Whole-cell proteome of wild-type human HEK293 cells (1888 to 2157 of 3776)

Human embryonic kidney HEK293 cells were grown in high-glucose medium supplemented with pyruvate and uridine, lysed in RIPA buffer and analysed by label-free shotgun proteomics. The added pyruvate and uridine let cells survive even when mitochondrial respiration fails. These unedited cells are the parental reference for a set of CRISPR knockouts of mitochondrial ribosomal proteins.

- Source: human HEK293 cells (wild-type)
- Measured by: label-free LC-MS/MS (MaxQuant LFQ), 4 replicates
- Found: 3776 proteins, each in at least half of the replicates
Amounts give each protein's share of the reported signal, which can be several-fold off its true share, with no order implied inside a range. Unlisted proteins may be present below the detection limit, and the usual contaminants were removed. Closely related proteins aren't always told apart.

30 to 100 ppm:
Gene,Accession,Description
AARS2,Q5JTZ9,"Alanine--tRNA ligase, mitochondrial"
ACADVL,P49748,"Very long-chain specific acyl-CoA dehydrogenase, mitochondrial"
ADK,P55263,Adenosine kinase
ADPGK,Q9BRR6,ADP-dependent glucokinase
AGFG1,P52594,Arf-GAP domain and FG repeat-containing protein 1
AHCTF1,Q8WYP5,Protein ELYS
AK6,Q9Y3D8,Adenylate kinase isoenzyme 6
ANKFY1,Q9P2R3,Rabankyrin-5
ANKRD17,O75179,Ankyrin repeat domain-containing protein 17
ANXA3,P12429,Annexin A3
AP3S1,Q92572,AP-3 complex subunit sigma-1
APEH,P13798,Acylamino-acid-releasing enzyme
APPL1,Q9UKG1,DCC-interacting protein 13-alpha
ARID2,Q68CP9,AT-rich interactive domain-containing protein 2
ARIH1,Q9Y4X5,E3 ubiquitin-protein ligase ARIH1
ARL8B,Q9NVJ2,ADP-ribosylation factor-like protein 8B
ASCC3,Q8N3C0,Activating signal cointegrator 1 complex subunit 3
ASPH,Q12797,Aspartyl/asparaginyl beta-hydroxylase
ATAD3B,Q5T9A4,ATPase family AAA domain-containing protein 3B
ATP13A1,Q9HD20,Endoplasmic reticulum transmembrane helix translocase
ATP1B1,P05026,Sodium/potassium-transporting ATPase subunit beta-1
ATP6V0D1,P61421,V-type proton ATPase subunit d 1
ATP6V1G1,O75348,V-type proton ATPase subunit G 1
ATP6V1H,Q9UI12,V-type proton ATPase subunit H
ATPAF1,Q5TC12,ATP synthase mitochondrial F1 complex assembly factor 1
ATXN2,Q99700,Ataxin-2
BAG3,O95817,BAG family molecular chaperone regulator 3
BAZ1A,Q9NRL2,Bromodomain adjacent to zinc finger domain protein 1A
BCOR,Q6W2J9,BCL-6 corepressor
BPNT1,O95861,"3'(2'),5'-bisphosphate nucleotidase 1"
BRD4,O60885,Bromodomain-containing protein 4
BTAF1,O14981,TATA-binding protein-associated factor 172
CAPZA2,P47755,F-actin-capping protein subunit alpha-2
CASP8,Q14790,Caspase-8
CCDC12,Q8WUD4,Coiled-coil domain-containing protein 12
CD2BP2,O95400,CD2 antigen cytoplasmic tail-binding protein 2
CETN2,P41208,Centrin-2
CFAP20,Q9Y6A4,Cilia- and flagella-associated protein 20
CGGBP1,Q9UFW8,CGG triplet repeat-binding protein 1
CHID1,Q9BWS9,Chitinase domain-containing protein 1
CIAO1,O76071,Probable cytosolic iron-sulfur protein assembly protein CIAO1
CLASP2,O75122,CLIP-associating protein 2
CLPTM1L,Q96KA5,Lipid scramblase CLPTM1L
CMBL,Q96DG6,Carboxymethylenebutenolidase homolog
CMTR1,Q8N1G2,Cap-specific mRNA (nucleoside-2'-O-)-methyltransferase 1
CNOT9,Q92600,CCR4-NOT transcription complex subunit 9
COPS7A,Q9UBW8,COP9 signalosome complex subunit 7a
COX6B1,P14854,Cytochrome c oxidase subunit 6B1
CRNKL1,Q9BZJ0,Crooked neck-like protein 1
CRTAP,O75718,Cartilage-associated protein
CSNK1A1,P48729,Casein kinase I isoform alpha
CSTF2T,Q9H0L4,Cleavage stimulation factor subunit 2 tau variant
CTSC,P53634,Dipeptidyl peptidase 1
CUTA,O60888,Protein CutA
CYB5R1,Q9UHQ9,NADH-cytochrome b5 reductase 1
CYFIP2,Q96F07,Cytoplasmic FMR1-interacting protein 2
DCAF7,P61962,DDB1- and CUL4-associated factor 7
DCUN1D5,Q9BTE7,DCN1-like protein 5
DDI2,Q5TDH0,Protein DDI1 homolog 2
DDRGK1,Q96HY6,DDRGK domain-containing protein 1
DDX41,Q9UJV9,Probable ATP-dependent RNA helicase DDX41
DHCR24,Q15392,Delta(24)-sterol reductase
DHCR7,Q9UBM7,7-dehydrocholesterol reductase
DNAJC11,Q9NVH1,DnaJ homolog subfamily C member 11
DOCK7,Q96N67,Dedicator of cytokinesis protein 7
DRAP1,Q14919,Dr1-associated corepressor
DRG2,P55039,Developmentally-regulated GTP-binding protein 2
DTYMK,P23919,Thymidylate kinase
DYNLT1,P63172,Dynein light chain Tctex-type 1
EFHD2,Q96C19,EF-hand domain-containing protein D2
EIF2B4,Q9UI10,Translation initiation factor eIF2B subunit delta
EIF3J,O75822,Eukaryotic translation initiation factor 3 subunit J
EIF4A2,Q14240,Eukaryotic initiation factor 4A-II
EMC2,Q15006,ER membrane protein complex subunit 2
ENOPH1,Q9UHY7,Enolase-phosphatase E1
EPS15L1,Q9UBC2,Epidermal growth factor receptor substrate 15-like 1
EXOC4,Q96A65,Exocyst complex component 4
EXOSC2,Q13868,Exosome complex component RRP4
FADD,Q13158,FAS-associated death domain protein
FAM50A,Q14320,Protein FAM50A
FKBP2,P26885,Peptidyl-prolyl cis-trans isomerase FKBP2
FLII,Q13045,Protein flightless-1 homolog
FXR2,P51116,RNA-binding protein FXR2
GABARAPL2,P60520,Gamma-aminobutyric acid receptor-associated protein-like 2
GAR1,Q9NY12,H/ACA ribonucleoprotein complex subunit 1
GCLM,P48507,Glutamate--cysteine ligase regulatory subunit
GCSH,P23434,"Glycine cleavage system H protein, mitochondrial"
GEMIN4,P57678,Gem-associated protein 4
GIPC1,O14908,PDZ domain-containing protein GIPC1
GLG1,Q92896,Golgi apparatus protein 1
GLUL,P15104,Glutamine synthetase
GNPDA1,P46926,Glucosamine-6-phosphate deaminase 1
GPHN,Q9NQX3,Gephyrin
GPX1,P07203,Glutathione peroxidase 1
GSTM2,P28161,Glutathione S-transferase Mu 2
GTF2F2,P13984,General transcription factor IIF subunit 2
GTF3C3,Q9Y5Q9,General transcription factor 3C polypeptide 3
GTPBP1,O00178,GTP-binding protein 1
GYS1,P13807,"Glycogen [starch] synthase, muscle"
HELLS,Q9NRZ9,Lymphoid-specific helicase
HEXIM1,O94992,Protein HEXIM1
HINT2,Q9BX68,Adenosine 5'-monophosphoramidase HINT2
HLTF,Q14527,Helicase-like transcription factor
HMOX2,P30519,Heme oxygenase 2
HOOK3,Q86VS8,Protein Hook homolog 3
HTT,P42858,Huntingtin
IMP3,Q9NV31,U3 small nucleolar ribonucleoprotein protein IMP3
INTS3,Q68E01,Integrator complex subunit 3
IRS2,Q9Y4H2,Insulin receptor substrate 2
IVD,P26440,"Isovaleryl-CoA dehydrogenase, mitochondrial"
KIF2C,Q99661,Kinesin-like protein KIF2C
KLC2,Q9H0B6,Kinesin light chain 2
KYAT3,Q6YP21,Kynurenine--oxoglutarate transaminase 3
LANCL1,O43813,Glutathione S-transferase LANCL1
LEMD2,Q8NC56,LEM domain-containing protein 2
LPCAT1,Q8NF37,Lysophosphatidylcholine acyltransferase 1
LRBA,P50851,Lipopolysaccharide-responsive and beige-like anchor protein
LYPLA1,O75608,Acyl-protein thioesterase 1
MAP1LC3B/MAP1LC3B2/MAP1LC3A,Q9GZQ8,Microtubule-associated protein 1 light chain 3 beta
MAP1S,Q66K74,Microtubule-associated protein 1S
MAZ,P56270,Myc-associated zinc finger protein
MCAT,Q8IVS2,"Malonyl-CoA-acyl carrier protein transacylase, mitochondrial"
ME1,P48163,NADP-dependent malic enzyme
MEPCE,Q7L2J0,7SK snRNA methylphosphate capping enzyme
MESD,Q14696,LRP chaperone MESD
MFF,Q9GZY8,Mitochondrial fission factor
MGST3,O14880,"Glutathione S-transferase 3, mitochondrial"
MMAB,Q96EY8,Corrinoid adenosyltransferase MMAB
MOB1A,Q9H8S9,MOB kinase activator 1A
MON2,Q7Z3U7,Protein MON2 homolog
MPC2,O95563,Mitochondrial pyruvate carrier 2
MPG,P29372,DNA-3-methyladenine glycosylase
MPST,P25325,3-mercaptopyruvate sulfurtransferase
MRPL14,Q6P1L8,Large ribosomal subunit protein uL14m
MRPL16,Q9NX20,Large ribosomal subunit protein uL16m
MRPL21,Q7Z2W9,Large ribosomal subunit protein bL21m
MRPL23,Q16540,Large ribosomal subunit protein uL23m
MRPL50,Q8N5N7,Large ribosomal subunit protein mL50
MRPL53,Q96EL3,Large ribosomal subunit protein mL53
MRPS17,Q9Y2R5,Small ribosomal subunit protein uS17m
MTOR,P42345,Serine/threonine-protein kinase mTOR
MTX1,Q13505,Metaxin-1
MTX2,O75431,Metaxin-2
MYO1B,O43795,Unconventional myosin-Ib
NCAPD3,P42695,Condensin-2 complex subunit D3
NCAPG2,Q86XI2,Condensin-2 complex subunit G2
NCDN,Q9UBB6,Neurochondrin
NDC80,O14777,Kinetochore protein NDC80 homolog
NDUFA4,O00483,Cytochrome c oxidase subunit NDUFA4
NDUFA6,P56556,NADH dehydrogenase [ubiquinone] 1 alpha subcomplex subunit 6
NDUFB9,Q9Y6M9,NADH dehydrogenase [ubiquinone] 1 beta subcomplex subunit 9
NIT2,Q9NQR4,Omega-amidase NIT2
NLN,Q9BYT8,"Neurolysin, mitochondrial"
NMD3,Q96D46,60S ribosomal export protein NMD3
NME3,Q13232,Nucleoside diphosphate kinase 3
NOL7,Q9UMY1,U3 small nucleolar RNA-associated protein NOL7
NOP10,Q9NPE3,H/ACA ribonucleoprotein complex subunit 3
NOP53,Q9NZM5,Ribosome biogenesis protein NOP53
NPC2,P61916,NPC intracellular cholesterol transporter 2
NT5DC2,Q9H857,5'-nucleotidase domain-containing protein 2
NUDCD1,Q96RS6,NudC domain-containing protein 1
NUDT16L1,Q9BRJ7,Tudor-interacting repair regulator protein
NUFIP2,Q7Z417,FMR1-interacting protein NUFIP2
NUP35,Q8NFH5,Nucleoporin NUP35
NUP58,Q9BVL2,Nucleoporin p58/p45
NUP85,Q9BW27,Nuclear pore complex protein Nup85
NVL,O15381,Nuclear valosin-containing protein-like
OCIAD2,Q56VL3,OCIA domain-containing protein 2
OGA,O60502,Protein O-GlcNAcase
OGFOD1,Q8N543,Prolyl 3-hydroxylase OGFOD1
PACSIN2,Q9UNF0,Protein kinase C and casein kinase substrate in neurons protein 2
PACSIN3,Q9UKS6,Protein kinase C and casein kinase substrate in neurons protein 3
PAM16,Q9Y3D7,Mitochondrial import inner membrane translocase subunit TIM16
PBDC1,Q9BVG4,Protein PBDC1
PC,P11498,"Pyruvate carboxylase, mitochondrial"
PCBD1,P61457,Pterin-4-alpha-carbinolamine dehydratase
PDCD2L,Q9BRP1,Programmed cell death protein 2-like
PDXK,O00764,Pyridoxal kinase
PFN2,P35080,Profilin-2
PIK3C2A,O00443,Phosphatidylinositol 4-phosphate 3-kinase C2 domain-containing subunit alpha
PKN1,Q16512,Serine/threonine-protein kinase N1
PLCG1,P19174,"1-phosphatidylinositol 4,5-bisphosphate phosphodiesterase gamma-1"
PLK1,P53350,Serine/threonine-protein kinase PLK1
PLXNB2,O15031,Plexin-B2
PM20D2,Q8IYS1,Xaa-Arg dipeptidase
PPIG,Q13427,Peptidyl-prolyl cis-trans isomerase G
PPIL4,Q8WUA2,Peptidyl-prolyl cis-trans isomerase-like 4
PPWD1,Q96BP3,Peptidylprolyl isomerase domain and WD repeat-containing protein 1
PRC1,O43663,Protein regulator of cytokinesis 1
PRCP,P42785,Lysosomal Pro-X carboxypeptidase
PRKCI,P41743,Protein kinase C iota type
PSMD9,O00233,26S proteasome non-ATPase regulatory subunit 9
PSME1,Q06323,Proteasome activator complex subunit 1
PSMG1,O95456,Proteasome assembly chaperone 1
PYM1,Q9BRP8,Partner of Y14 and mago
QDPR,P09417,Dihydropteridine reductase
QSOX2,Q6ZRP7,Sulfhydryl oxidase 2
RAB3GAP1,Q15042,Rab3 GTPase-activating protein catalytic subunit
RAB3GAP2,Q9H2M9,Rab3 GTPase-activating protein non-catalytic subunit
RAB9A,P51151,Ras-related protein Rab-9A
RBX1,P62877,E3 ubiquitin-protein ligase RBX1
REXO2,Q9Y3B8,"Oligoribonuclease, mitochondrial"
RNF114,Q9Y508,E3 ubiquitin-protein ligase RNF114
RNF2,Q99496,E3 ubiquitin-protein ligase RING2
RNF40,O75150,E3 ubiquitin-protein ligase BRE1B
RPF1,Q9H9Y2,Ribosome production factor 1
RPS19BP1,Q86WX3,Active regulator of SIRT1
RPS6KA3,P51812,Ribosomal protein S6 kinase alpha-3
RRP7A,Q9Y3A4,Ribosomal RNA-processing protein 7 homolog A
RTF2,Q9BY42,Replication termination factor 2
SCAF4,O95104,SR-related and CTD-associated factor 4
SCAMP2,O15127,Secretory carrier-associated membrane protein 2
SCCPDH,Q8NBX0,Saccharopine dehydrogenase-like oxidoreductase
SCO1,O75880,"Protein SCO1 homolog, mitochondrial"
SCO2,O43819,"Protein SCO2 homolog, mitochondrial"
SCOC,Q9UIL1,Short coiled-coil protein
SCYL1,Q96KG9,N-terminal kinase-like protein
SDCBP,O00560,Syntenin-1
SH3BGRL3,Q9H299,SH3 domain-binding glutamic acid-rich-like protein 3
SH3GLB2,Q9NR46,Endophilin-B2
SKIC2,Q15477,Superkiller complex protein 2
SLC38A2,Q96QD8,Sodium-coupled neutral amino acid symporter 2
SMAD3,P84022,Mothers against decapentaplegic homolog 3
SMARCB1,Q12824,SWI/SNF-related matrix-associated actin-dependent regulator of chromatin subfamily B member 1
SMN1,Q16637,Survival motor neuron protein
SNX1,Q13596,Sorting nexin-1
SOAT1,P35610,Sterol O-acyltransferase 1
SPART,Q8N0X7,Spartin
SPCS1,Q9Y6A9,Signal peptidase complex subunit 1
SQSTM1,Q13501,Sequestosome-1
SRI,P30626,Sorcin
SRP19,P09132,Signal recognition particle 19 kDa protein
SRPRA,P08240,Signal recognition particle receptor subunit alpha
SRSF4,Q08170,Serine/arginine-rich splicing factor 4
STAT1,P42224,Signal transducer and activator of transcription 1-alpha/beta
STK4,Q13043,Serine/threonine-protein kinase 4
STRN,O43815,Striatin
STX7,O15400,Syntaxin-7
SULT1A1/SULT1A2,P50225,Sulfotransferase 1A1
SURF2,Q15527,Surfeit locus protein 2
TBCD,Q9BTW9,Tubulin-specific chaperone D
TBL2,Q9Y4P3,Transducin beta-like protein 2
TCAF1,Q9Y4C2,TRPM8 channel-associated factor 1
TFG,Q92734,Protein TFG
THUMPD1,Q9NXG2,THUMP domain-containing protein 1
TIGAR,Q9NQ88,"Fructose-2,6-bisphosphatase TIGAR"
TJP1,Q07157,Tight junction protein 1
TK1,P04183,"Thymidine kinase, cytosolic"
TM9SF4,Q92544,Transmembrane 9 superfamily member 4
TMED7,Q9Y3B3,Transmembrane emp24 domain-containing protein 7
TNKS1BP1,Q9C0C2,182 kDa tankyrase-1-binding protein
TRIM33,Q9UPN9,E3 ubiquitin-protein ligase TRIM33
TRIR,Q9BQ61,Telomerase RNA component interacting RNase
TRRAP,Q9Y4A5,Transformation/transcription domain-associated protein
TXNDC9,O14530,Thioredoxin domain-containing protein 9
UBXN7,O94888,UBX domain-containing protein 7
UCHL3,P15374,Ubiquitin carboxyl-terminal hydrolase isozyme L3
UQCRQ,O14949,Cytochrome b-c1 complex subunit 8
UTP3,Q9NQZ2,Something about silencing protein 10
WAPL,Q7Z5K2,Wings apart-like protein homolog
WDHD1,O75717,WD repeat and HMG-box DNA-binding protein 1
WDR26,Q9H7D7,WD repeat-containing protein 26
WDR70,Q9NW82,WD repeat-containing protein 70
WIZ,O95785,Protein Wiz
WNK1,Q9H4A3,Serine/threonine-protein kinase WNK1
WTAP,Q15007,Pre-mRNA-splicing regulator WTAP
YTHDC1,Q96MU7,YTH domain-containing protein 1
ZC3H18,Q86VM9,Zinc finger CCCH domain-containing protein 18
ZC3H4,Q9UPT8,Zinc finger CCCH domain-containing protein 4
ZNF512,Q96ME7,Zinc finger protein 512